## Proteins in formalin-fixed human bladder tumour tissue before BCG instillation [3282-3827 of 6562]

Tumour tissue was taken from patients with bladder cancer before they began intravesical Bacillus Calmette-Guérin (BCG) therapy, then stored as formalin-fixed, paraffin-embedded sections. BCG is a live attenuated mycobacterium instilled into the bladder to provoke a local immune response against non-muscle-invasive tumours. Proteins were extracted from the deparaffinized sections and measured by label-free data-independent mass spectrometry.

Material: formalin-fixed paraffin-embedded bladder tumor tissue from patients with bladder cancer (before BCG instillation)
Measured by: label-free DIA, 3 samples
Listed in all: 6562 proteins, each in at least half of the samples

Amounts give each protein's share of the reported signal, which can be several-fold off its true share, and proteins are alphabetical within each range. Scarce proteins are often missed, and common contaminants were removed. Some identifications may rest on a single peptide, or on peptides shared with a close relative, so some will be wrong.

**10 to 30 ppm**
gene,name
AAR2,Protein AAR2 homolog
AARS2,"Alanine--tRNA ligase, mitochondrial"
ABAT,"4-aminobutyrate aminotransferase, mitochondrial"
ABCC1,Multidrug resistance-associated protein 1
ABHD17C,Alpha/beta hydrolase domain-containing protein 17C
ABHD5,1-acylglycerol-3-phosphate O-acyltransferase ABHD5
ABR,Active breakpoint cluster region-related protein
ACADL,"Long-chain specific acyl-CoA dehydrogenase, mitochondrial"
ACAP2,"Arf-GAP with coiled-coil, ANK repeat and PH domain-containing protein 2"
ACP6,Lysophosphatidic acid phosphatase type 6
ACSF3,"Malonate--CoA ligase ACSF3, mitochondrial"
ACTR10,Actin-related protein 10
ACYP1,Acylphosphatase-1
ADISSP,Adipose-secreted signaling protein
ADPGK,ADP-dependent glucokinase
AFDN,Afadin
AFG2A,ATPase family gene 2 protein homolog A
AGFG1,Arf-GAP domain and FG repeat-containing protein 1
ALCAM,CD166 antigen
ALDH3B1,Aldehyde dehydrogenase family 3 member B1
ALG1,Chitobiosyldiphosphodolichol beta-mannosyltransferase
ALKBH5,RNA demethylase ALKBH5
AMDHD2,N-acetylglucosamine-6-phosphate deacetylase
AMFR,E3 ubiquitin-protein ligase AMFR
ANAPC7,Anaphase-promoting complex subunit 7
ANKRD28,Serine/threonine-protein phosphatase 6 regulatory ankyrin repeat subunit A
AP4S1,AP-4 complex subunit sigma-1
APBA1,Amyloid-beta A4 precursor protein-binding family A member 1
APOC3,Apolipoprotein C-III
APOM,Apolipoprotein M
AQR,RNA helicase aquarius
ARAF,Serine/threonine-protein kinase A-Raf
ARFGAP3,ADP-ribosylation factor GTPase-activating protein 3
ARHGEF10L,Rho guanine nucleotide exchange factor 10-like protein
ARIH1,E3 ubiquitin-protein ligase ARIH1
ARMC6,Armadillo repeat-containing protein 6
ARMC8,Armadillo repeat-containing protein 8
ARMT1,Damage-control phosphatase ARMT1
ARPIN,Arpin
ARRB2,Beta-arrestin-2
ASCC2,Activating signal cointegrator 1 complex subunit 2
ASCC3,Activating signal cointegrator 1 complex subunit 3
ASNS,Asparagine synthetase [glutamine-hydrolyzing]
ASPN,Asporin
ASPSCR1,Tether containing UBX domain for GLUT4
ATG4B,Cysteine protease ATG4B
ATP2B4,Plasma membrane calcium-transporting ATPase 4
ATP2C1,Calcium-transporting ATPase type 2C member 1
ATP6AP2,Renin receptor
ATP8B1,Phospholipid-transporting ATPase IC
BABAM1,BRISC and BRCA1-A complex member 1
BAG3,BAG family molecular chaperone regulator 3
BCAS1,Breast carcinoma-amplified sequence 1
BLOC1S3,Biogenesis of lysosome-related organelles complex 1 subunit 3
BLOC1S6,Biogenesis of lysosome-related organelles complex 1 subunit 6
BPHL,Serine hydrolase BPHL
BRI3BP,BRI3-binding protein
BRIX1,Ribosome biogenesis protein BRX1 homolog
BTN3A3,Butyrophilin subfamily 3 member A3
C19orf12,Protein C19orf12
C1S,Complement C1s subcomponent
C8A,Complement component C8 alpha chain
C8orf33,UPF0488 protein C8orf33
CA12,Carbonic anhydrase 12
CADM4,Cell adhesion molecule 4
CARS2,"Probable cysteine--tRNA ligase, mitochondrial"
CCDC43,Coiled-coil domain-containing protein 43
CCNK,Cyclin-K
CD34,Hematopoietic progenitor cell antigen CD34
CD82,CD82 antigen
CDC42EP5,Cdc42 effector protein 5
CDK9,Cyclin-dependent kinase 9
CERS2,Ceramide synthase 2
CETN2,Centrin-2
CFD,Complement factor D
CFDP1,Craniofacial development protein 1
CFL2,Cofilin-2
CHCHD1,Small ribosomal subunit protein mS37
CHMP1A,Charged multivesicular body protein 1a
CHMP2B,Charged multivesicular body protein 2b
CHMP6,Charged multivesicular body protein 6
CIB1,Calcium and integrin-binding protein 1
CISD3,"CDGSH iron-sulfur domain-containing protein 3, mitochondrial"
CLEC16A,Protein CLEC16A
CLIP1,CAP-Gly domain-containing linker protein 1
CLK2,Dual specificity protein kinase CLK2
CLP1,Polyribonucleotide 5'-hydroxyl-kinase Clp1
CMC2,COX assembly mitochondrial protein 2 homolog
CMSS1,Protein CMSS1
CNOT2,CCR4-NOT transcription complex subunit 2
CNOT7,CCR4-NOT transcription complex subunit 7
CNOT9,CCR4-NOT transcription complex subunit 9
CNPY4,Protein canopy homolog 4
COG7,Conserved oligomeric Golgi complex subunit 7
COIL,Coilin
COMMD10,COMM domain-containing protein 10
COMMD9,COMM domain-containing protein 9
CRAT,Carnitine O-acetyltransferase
CRNKL1,Crooked neck-like protein 1
CRYM,Ketimine reductase mu-crystallin
CTPS2,CTP synthase 2
CTSL,Procathepsin L
CTU1,Cytoplasmic tRNA 2-thiolation protein 1
CUL1,Cullin-1
CUL5,Cullin-5
CUSTOS,Protein CUSTOS
CUTC,Copper homeostasis protein cutC homolog
CYBA,Cytochrome b-245 light chain
CYP4B1,Cytochrome P450 4B1
CYP4F2,Cytochrome P450 4F2
CYP4F22,Ultra-long-chain fatty acid omega-hydroxylase
CYP51A1,Lanosterol 14-alpha demethylase
CYTH2,Cytohesin-2
DAB2,Disabled homolog 2
DAG1,Dystroglycan 1
DCAF8,DDB1- and CUL4-associated factor 8
DCK,Deoxycytidine kinase
DCUN1D1,DCN1-like protein 1
DDX18,ATP-dependent RNA helicase DDX18
DDX27,Probable ATP-dependent RNA helicase DDX27
DDX47,Probable ATP-dependent RNA helicase DDX47
DECR2,"Peroxisomal 2,4-dienoyl-CoA reductase [(3E)-enoyl-CoA-producing]"
DENND10P1/DENND10,Putative DENN domain-containing protein 10 B
DENND4C,DENN domain-containing protein 4C
DGAT1,Diacylglycerol O-acyltransferase 1
DGKA,Diacylglycerol kinase alpha
DHCR7,7-dehydrocholesterol reductase
DIAPH2,Protein diaphanous homolog 2
DLG1,Disks large homolog 1
DMAC2L,"ATP synthase subunit s, mitochondrial"
DNASE2,Deoxyribonuclease-2-alpha
DOHH,Deoxyhypusine hydroxylase
DRAP1,Dr1-associated corepressor
DSP,Desmoplakin
DTD1,D-aminoacyl-tRNA deacylase 1
DYNC1I2,Cytoplasmic dynein 1 intermediate chain 2
EHBP1L1,EH domain-binding protein 1-like protein 1
EI24,Etoposide-induced protein 2.4 homolog
EIPR1,EARP and GARP complex-interacting protein 1
ELP1,Elongator complex protein 1
ELP3,Elongator complex protein 3
EMC10,ER membrane protein complex subunit 10
EMC9,ER membrane protein complex subunit 9
ENY2,Transcription and mRNA export factor ENY2
EPM2AIP1,EPM2A-interacting protein 1
ERGIC2,Endoplasmic reticulum-Golgi intermediate compartment protein 2
ERLIN1,Erlin-1
EXOC3,Exocyst complex component 3
EXOG,"Nuclease EXOG, mitochondrial"
EXOSC7,Exosome complex component RRP42
FARP1,"FERM, ARHGEF and pleckstrin domain-containing protein 1"
FBXO22,F-box only protein 22
FCER1G,High affinity immunoglobulin epsilon receptor subunit gamma
FERMT2,Fermitin family homolog 2
FMC1,Protein FMC1 homolog
FMNL1,Formin-like protein 1
FN3K,Fructosamine-3-kinase
FOLR2,Folate receptor beta
FOXK1,Forkhead box protein K1
FOXRED1,FAD-dependent oxidoreductase domain-containing protein 1
FRG1,Protein FRG1
FRMD8,FERM domain-containing protein 8
FUCA2,Plasma alpha-L-fucosidase
GABPA,GA-binding protein alpha chain
GAL3ST4,Galactose-3-O-sulfotransferase 4
GALC,Galactocerebrosidase
GALNS,N-acetylgalactosamine-6-sulfatase
GBE1,"1,4-alpha-glucan-branching enzyme"
GCC1,GRIP and coiled-coil domain-containing protein 1
GEMIN5,Gem-associated protein 5
GID8,Glucose-induced degradation protein 8 homolog
GIGYF2,GRB10-interacting GYF protein 2
GIMAP1,GTPase IMAP family member 1
GINS3,DNA replication complex GINS protein PSF3
GM2A,Ganglioside GM2 activator
GMDS,"GDP-mannose 4,6 dehydratase"
GNB1L,Guanine nucleotide-binding protein subunit beta-like protein 1
GNG5,Guanine nucleotide-binding protein G(I)/G(S)/G(O) subunit gamma-5
GNG7,Guanine nucleotide-binding protein G(I)/G(S)/G(O) subunit gamma-7
GNPNAT1,Glucosamine 6-phosphate N-acetyltransferase
GORASP1,Golgi reassembly-stacking protein 1
GPC4,Glypican-4
GPKOW,G-patch domain and KOW motifs-containing protein
GPX7,Glutathione peroxidase 7
GRIPAP1,GRIP1-associated protein 1
GSDME,Gasdermin-E
GTF2A2,Transcription initiation factor IIA subunit 2
GTF3C5,General transcription factor 3C polypeptide 5
GTPBP4,GTP-binding protein 4
GUK1,Guanylate kinase
HAAO,"3-hydroxyanthranilate 3,4-dioxygenase"
HACD2,Very-long-chain (3R)-3-hydroxyacyl-CoA dehydratase 2
HAGH,"Hydroxyacylglutathione hydrolase, mitochondrial"
HAX1,HCLS1-associated protein X-1
HCK,Tyrosine-protein kinase HCK
HDDC3,"Guanosine-3',5'-bis(diphosphate) 3'-pyrophosphohydrolase MESH1"
HDHD5,Haloacid dehalogenase-like hydrolase domain-containing 5
HERC4,Probable E3 ubiquitin-protein ligase HERC4
HEXIM1,Protein HEXIM1
HIKESHI,Protein Hikeshi
HMBS,Porphobilinogen deaminase
HMGN4,High mobility group nucleosome-binding domain-containing protein 4
HSP90AB4P,Putative heat shock protein HSP 90-beta 4
IDUA,Alpha-L-iduronidase
IFIT1,Antiviral innate immune response effector IFIT1
IFT27,Intraflagellar transport protein 27 homolog
IGLV3-10,Immunoglobulin lambda variable 3-10
IGLV7-46/IGLV7-43,Immunoglobulin lambda variable 7-46
IGLV9-49,Immunoglobulin lambda variable 9-49
IKBIP,Inhibitor of nuclear factor kappa-B kinase-interacting protein
INPP5F,Phosphatidylinositide phosphatase SAC2
INTS3,Integrator complex subunit 3
INTS6,Integrator complex subunit 6
IRF2BPL,Probable E3 ubiquitin-protein ligase IRF2BPL
ITGA2,Integrin alpha-2
ITIH5,Inter-alpha-trypsin inhibitor heavy chain H5
JUNB,Transcription factor JunB
KDM3B,Lysine-specific demethylase 3B
KEAP1,Kelch-like ECH-associated protein 1
KGD4,Alpha-ketoglutarate dehydrogenase component 4
KIAA1217,Sickle tail protein homolog
KLC4,Kinesin light chain 4
KPNA1,Importin subunit alpha-5
KPNA4,Importin subunit alpha-3
LAIR1/LAIR2,Leukocyte-associated immunoglobulin-like receptor 1
LARP4,La-related protein 4
LARP7,La-related protein 7
LCP2,Lymphocyte cytosolic protein 2
LENG9,Leukocyte receptor cluster member 9
LIMD2,LIM domain-containing protein 2
LLGL1,Lethal(2) giant larvae protein homolog 1
LMAN2L,VIP36-like protein
LMCD1,LIM and cysteine-rich domains protein 1
LPA,Apolipoprotein(a)
LPCAT4,Lysophospholipid acyltransferase LPCAT4
LRCH4,Leucine-rich repeat and calponin homology domain-containing protein 4
LRRC1,Leucine-rich repeat-containing protein 1
LRRC25,Leucine-rich repeat-containing protein 25
LRRFIP1,Leucine-rich repeat flightless-interacting protein 1
LSM14B,Protein LSM14 homolog B
LYPD3,Ly6/PLAUR domain-containing protein 3
LYRM4,LYR motif-containing protein 4
LZTFL1,Leucine zipper transcription factor-like protein 1
MAN1C1,"Mannosyl-oligosaccharide 1,2-alpha-mannosidase IC"
MANBA,Beta-mannosidase
MAP1LC3B2/MAP1LC3B,Microtubule-associated protein 1 light chain 3 beta 2
MAP7D1,MAP7 domain-containing protein 1
MARK2,Serine/threonine-protein kinase MARK2
MATN2,Matrilin-2
MBNL2,Muscleblind-like protein 2
MCAT,"Malonyl-CoA-acyl carrier protein transacylase, mitochondrial"
MCU,"Calcium uniporter protein, mitochondrial"
MDK,Midkine
ME1,NADP-dependent malic enzyme
MECR,"Enoyl-[acyl-carrier-protein] reductase, mitochondrial"
MED12,Mediator of RNA polymerase II transcription subunit 12
MED4,Mediator of RNA polymerase II transcription subunit 4
METAP2,Methionine aminopeptidase 2
MFAP1,Microfibrillar-associated protein 1
MFF,Mitochondrial fission factor
MGLL,Monoglyceride lipase
MIA3,Transport and Golgi organization protein 1 homolog
MICAL1,[F-actin]-monooxygenase MICAL1
MIEF1,Mitochondrial ribosome and complex I assembly factor AltMIEF1
MINDY1,Ubiquitin carboxyl-terminal hydrolase MINDY-1
MMP2,72 kDa type IV collagenase
MMTAG2,Multiple myeloma tumor-associated protein 2
MOCS3,Adenylyltransferase and sulfurtransferase MOCS3
MRFAP1,MORF4 family-associated protein 1
MRI1,Methylthioribose-1-phosphate isomerase
MRPL1,Large ribosomal subunit protein uL1m
MRPL16,Large ribosomal subunit protein uL16m
MRPL27,Large ribosomal subunit protein bL27m
MRPL37,Large ribosomal subunit protein mL37
MRPL40,Large ribosomal subunit protein mL40
MRPL46,Large ribosomal subunit protein mL46
MRPL48,Large ribosomal subunit protein mL48
MRPL50,Large ribosomal subunit protein mL50
MRPL57,Large ribosomal subunit protein mL63
MRPS15,Small ribosomal subunit protein uS15m
MRPS16,Small ribosomal subunit protein bS16m
MRPS18B,Small ribosomal subunit protein mS40
MRPS25,Small ribosomal subunit protein mS25
MRPS35,Small ribosomal subunit protein mS35
MSH2,DNA mismatch repair protein Msh2
MTARC2,Mitochondrial amidoxime reducing component 2
MTFR1L,Mitochondrial fission regulator 1-like
MTM1,Myotubularin
MTOR,Serine/threonine-protein kinase mTOR
MUC2,Mucin-2
MVK,Mevalonate kinase
MYL4,Myosin light chain 4
MYO1G,Unconventional myosin-Ig
MYO5B,Unconventional myosin-Vb
MZT2B,Mitotic-spindle organizing protein 2B
NAA25,"N-alpha-acetyltransferase 25, NatB auxiliary subunit"
NCALD,Neurocalcin-delta
NCAPG,Condensin complex subunit 3
NCK2,Cytoplasmic protein NCK2
NCKIPSD,NCK-interacting protein with SH3 domain
NDRG2,Protein NDRG2
NELFA,Negative elongation factor A
NELFE,Negative elongation factor E
NENF,Neudesin
NES,Nestin
NFIB,Nuclear factor 1 B-type
NFKB2,Nuclear factor NF-kappa-B p100 subunit
NFU1,"NFU1 iron-sulfur cluster scaffold homolog, mitochondrial"
NGLY1,Peptide-N(4)-(N-acetyl-beta-glucosaminyl)asparagine amidase
NIBAN1,Protein Niban 1
NLRX1,NLR family member X1
NMI,N-myc-interactor
NOB1,RNA-binding protein NOB1
NOL9,Polynucleotide 5'-hydroxyl-kinase NOL9
NOLC1,Nucleolar and coiled-body phosphoprotein 1
NOP16,Nucleolar protein 16
NOVA2,RNA-binding protein Nova-2
NPC1,NPC intracellular cholesterol transporter 1
NR2C2AP,Nuclear receptor 2C2-associated protein
NSA2,Ribosome biogenesis protein NSA2 homolog
NTMT1,N-terminal Xaa-Pro-Lys N-methyltransferase 1
NUCKS1,Nuclear ubiquitous casein and cyclin-dependent kinase substrate 1
NUDT16L1,Tudor-interacting repair regulator protein
NUP153,Nuclear pore complex protein Nup153
NUP214,Nuclear pore complex protein Nup214
NUP85,Nuclear pore complex protein Nup85
OGA,Protein O-GlcNAcase
OPA3,Optic atrophy 3 protein
OPTN,Optineurin
ORMDL2,ORM1-like protein 2
P2RX4,P2X purinoceptor 4
PACS1,Phosphofurin acidic cluster sorting protein 1
PACSIN3,Protein kinase C and casein kinase substrate in neurons protein 3
PAF1,RNA polymerase II-associated factor 1 homolog
PANK4,4'-phosphopantetheine phosphatase
PARD6B,Partitioning defective 6 homolog beta
PARP14,Protein mono-ADP-ribosyltransferase PARP14
PARVB,Beta-parvin
PAWR,PRKC apoptosis WT1 regulator protein
PBX1/PBX2,Pre-B-cell leukemia transcription factor 1
PC,"Pyruvate carboxylase, mitochondrial"
PCNP,PEST proteolytic signal-containing nuclear protein
PCTP,Phosphatidylcholine transfer protein
PDCL3,Phosducin-like protein 3
PDS5B,Sister chromatid cohesion protein PDS5 homolog B
PECAM1,Platelet endothelial cell adhesion molecule
PEX14,Peroxisomal membrane protein PEX14
PFDN4,Prefoldin subunit 4
PFDN5,Prefoldin subunit 5
PGAM4,Probable phosphoglycerate mutase 4
PGK2,Phosphoglycerate kinase 2
PGM2L1,"Glucose 1,6-bisphosphate synthase"
PIGO,"GPI ethanolamine phosphate transferase 3, catalytic subunit"
PIH1D1,PIH1 domain-containing protein 1
PIN4,Peptidyl-prolyl cis-trans isomerase NIMA-interacting 4
PLA2G2A,"Phospholipase A2, membrane associated"
PLBD2,Putative phospholipase B-like 2
PLEKHF1,Pleckstrin homology domain-containing family F member 1
PLOD1,"Procollagen-lysine,2-oxoglutarate 5-dioxygenase 1"
PLPP3,Phospholipid phosphatase 3
PNO1,RNA-binding protein PNO1
POGLUT3,Protein O-glucosyltransferase 3
POLD2,DNA polymerase delta subunit 2
POLR2D,DNA-directed RNA polymerase II subunit RPB4
POLR2G,DNA-directed RNA polymerase II subunit RPB7
POLR2H,"DNA-directed RNA polymerases I, II, and III subunit RPABC3"
POLR2K,"DNA-directed RNA polymerases I, II, and III subunit RPABC4"
POMGNT2,"Protein O-linked-mannose beta-1,4-N-acetylglucosaminyltransferase 2"
POP4,Ribonuclease P protein subunit p29
POP7,Ribonuclease P protein subunit p20
PPFIBP2,Liprin-beta-2
PPIC,Peptidyl-prolyl cis-trans isomerase C
PPM1F,Protein phosphatase 1F
PPP1R18,Phostensin
PPP1R8,Nuclear inhibitor of protein phosphatase 1
PPP2CA,Serine/threonine-protein phosphatase 2A catalytic subunit alpha isoform
PPP4R2,Serine/threonine-protein phosphatase 4 regulatory subunit 2
PRKCD,Protein kinase C delta type
PRNP,Major prion protein
PRPF38B,Pre-mRNA-splicing factor 38B
PRPS1,Ribose-phosphate pyrophosphokinase 1
PRRC2A,Protein PRRC2A
PRTFDC1,Phosphoribosyltransferase domain-containing protein 1
PSEN1,Presenilin-1
PSMD4,26S proteasome non-ATPase regulatory subunit 4
PTCD3,Small ribosomal subunit protein mS39
PTGR3,Prostaglandin reductase 3
PTK7,Inactive tyrosine-protein kinase 7
PTPRA,Receptor-type tyrosine-protein phosphatase alpha
PUDP,Pseudouridine-5'-phosphatase
PWP2,Periodic tryptophan protein 2 homolog
PXDN,Peroxidasin homolog
PXMP2,Peroxisomal membrane protein 2
PXN,Paxillin
RAB29,Ras-related protein Rab-7L1
RAB3GAP1,Rab3 GTPase-activating protein catalytic subunit
RABEP2,Rab GTPase-binding effector protein 2
RABGEF1,Rab5 GDP/GTP exchange factor
RAF1,RAF proto-oncogene serine/threonine-protein kinase
RALGAPB,Ral GTPase-activating protein subunit beta
RASSF2,Ras association domain-containing protein 2
RBBP5,Retinoblastoma-binding protein 5
RBM15,RNA-binding protein 15
RBM25,RNA-binding protein 25
RBM5,RNA-binding protein 5
REEP5,Receptor expression-enhancing protein 5
RENBP,N-acylglucosamine 2-epimerase
RETSAT,"All-trans-retinol 13,14-reductase"
REXO2,"Oligoribonuclease, mitochondrial"
RFC2,Replication factor C subunit 2
RFTN1,Raftlin
RHOT2,Mitochondrial Rho GTPase 2
RMND1,Required for meiotic nuclear division protein 1 homolog
RPRD1A,Regulation of nuclear pre-mRNA domain-containing protein 1A
RRP1B,Ribosomal RNA processing protein 1 homolog B
RTF1,RNA polymerase-associated protein RTF1 homolog
RTL8C,Retrotransposon Gag-like protein 8C
RUFY1,RUN and FYVE domain-containing protein 1
RUSF1,RUS family member 1
RXRA,Retinoic acid receptor RXR-alpha
S100A12,Protein S100-A12
SARG,Specifically androgen-regulated gene protein
SBSPON,Somatomedin-B and thrombospondin type-1 domain-containing protein
SCARB1,Scavenger receptor class B member 1
SCIN,Scinderin
SCLY,Selenocysteine lyase
SCOC,Short coiled-coil protein
SCRN1,Secernin-1
SEC24A,Protein transport protein Sec24A
SEC62,Translocation protein SEC62
SELENOM,Selenoprotein M
SF3B5,Splicing factor 3B subunit 5
SFT2D3,Vesicle transport protein SFT2C
SFXN2,Sideroflexin-2
SH2D1A,SH2 domain-containing protein 1A
SH2D4A,SH2 domain-containing protein 4A
SH3PXD2A,SH3 and PX domain-containing protein 2A
SHC1,SHC-transforming protein 1
SHFL,Shiftless antiviral inhibitor of ribosomal frameshifting protein
SIGMAR1,Sigma non-opioid intracellular receptor 1
SLC12A2,Solute carrier family 12 member 2
SLC12A6/SLC12A4,Solute carrier family 12 member 6
SLC17A5,Sialin
SLC25A40,Mitochondrial glutathione transporter SLC25A40
SLC44A1,Choline transporter-like protein 1
SLTM,SAFB-like transcription modulator
SMCHD1,Structural maintenance of chromosomes flexible hinge domain-containing protein 1
SMPD4,Sphingomyelin phosphodiesterase 4
SNAP29,Synaptosomal-associated protein 29
SPCS1,Signal peptidase complex subunit 1
SPPL2A,Signal peptide peptidase-like 2A
SRP19,Signal recognition particle 19 kDa protein
SRPK1,SRSF protein kinase 1
SSNA1,Microtubule nucleation factor SSNA1
ST3GAL4,"CMP-N-acetylneuraminate-beta-galactosamide-alpha-2,3-sialyltransferase 4"
STAP2,Signal-transducing adaptor protein 2
STAU2,Double-stranded RNA-binding protein Staufen homolog 2
STK38,Serine/threonine-protein kinase 38
STRN,Striatin
STX10,Syntaxin-10
STX17,Syntaxin-17
STX8,Syntaxin-8
STXBP5L,Syntaxin-binding protein 5-like
SUPT6H,Transcription elongation factor SPT6
SURF1,Surfeit locus protein 1
SYNPO,Synaptopodin
SYNPO2,Synaptopodin-2
TAMM41,"Phosphatidate cytidylyltransferase, mitochondrial"
TAOK1,Serine/threonine-protein kinase TAO1
TBC1D17,TBC1 domain family member 17
TBC1D20,TBC1 domain family member 20
TBK1,Serine/threonine-protein kinase TBK1
TBL2,Transducin beta-like protein 2
TBP,TATA-box-binding protein
TCEAL4,Transcription elongation factor A protein-like 4
TCOF1,Treacle protein
THOC7,THO complex subunit 7
TIA1,Cytotoxic granule associated RNA binding protein TIA1
TIMMDC1,"Complex I assembly factor TIMMDC1, mitochondrial"
TLE3,Transducin-like enhancer protein 3
TMBIM1,Protein lifeguard 3
TMED1,Transmembrane emp24 domain-containing protein 1
TMEM192,Transmembrane protein 192
TMEM201,Transmembrane protein 201
TMEM214,Transmembrane protein 214
TMEM63A,Mechanosensitive cation channel TMEM63A
TMEM68,DGAT1/2-independent enzyme synthesizing storage lipids
TMPRSS11D,Transmembrane protease serine 11D
TNS1,Tensin-1
TNXB,Tenascin-X
TOP2A,DNA topoisomerase 2-alpha
TOR2A,Torsin-2A
TOX4,TOX high mobility group box family member 4
TP53RK,EKC/KEOPS complex subunit TP53RK
TPBG,Trophoblast glycoprotein
TPRG1L,Tumor protein p63-regulated gene 1-like protein
TPRKB,EKC/KEOPS complex subunit TPRKB
TRAM1,Translocating chain-associated membrane protein 1
TRIM14,Tripartite motif-containing protein 14
TRIM22,E3 ubiquitin-protein ligase TRIM22
TRIP13,Pachytene checkpoint protein 2 homolog
TRIP6,Thyroid receptor-interacting protein 6
TRIR,Telomerase RNA component interacting RNase
TSC22D4,TSC22 domain family protein 4
TSR3,18S rRNA aminocarboxypropyltransferase
TUBGCP3,Gamma-tubulin complex component 3
TYMS,Thymidylate synthase
UAP1,UDP-N-acetylhexosamine pyrophosphorylase
UBA5,Ubiquitin-like modifier-activating enzyme 5
UBAC2,Ubiquitin-associated domain-containing protein 2
UBE2A,Ubiquitin-conjugating enzyme E2 A
UBE2O,(E3-independent) E2 ubiquitin-conjugating enzyme
UBE2R2,Ubiquitin-conjugating enzyme E2 R2
UBE2S,Ubiquitin-conjugating enzyme E2 S
UBL4A,Ubiquitin-like protein 4A
UBL5,Ubiquitin-like protein 5
UBR5,E3 ubiquitin-protein ligase UBR5
UCK2,Uridine-cytidine kinase 2
UHRF1,E3 ubiquitin-protein ligase UHRF1
UNC13D,Protein unc-13 homolog D
UNG,Uracil-DNA glycosylase
UPF2,Regulator of nonsense transcripts 2
UQCC3,Ubiquinol-cytochrome-c reductase complex assembly factor 3
USE1,Vesicle transport protein USE1
USP4,Ubiquitin carboxyl-terminal hydrolase 4
VAMP5,Vesicle-associated membrane protein 5
VASN,Vasorin
VMP1,Vacuole membrane protein 1
VPS51,Vacuolar protein sorting-associated protein 51 homolog
VPS53,Vacuolar protein sorting-associated protein 53 homolog
VWA8,von Willebrand factor A domain-containing protein 8
WASHC3,WASH complex subunit 3
WDR13,WD repeat-containing protein 13
WDR24,GATOR2 complex protein WDR24
WDR26,WD repeat-containing protein 26
WDR33,pre-mRNA 3' end processing protein WDR33
WDR5,WD repeat-containing protein 5
WDR70,WD repeat-containing protein 70
XPC,DNA repair protein complementing XP-C cells
XPNPEP3,Xaa-Pro aminopeptidase 3
YIPF3,Protein YIPF3
YTHDC1,YTH domain-containing protein 1
ZDHHC13,Palmitoyltransferase ZDHHC13
ZNF227,Zinc finger protein 227
ZNF326,DBIRD complex subunit ZNF326
ZRANB2,Zinc finger Ran-binding domain-containing protein 2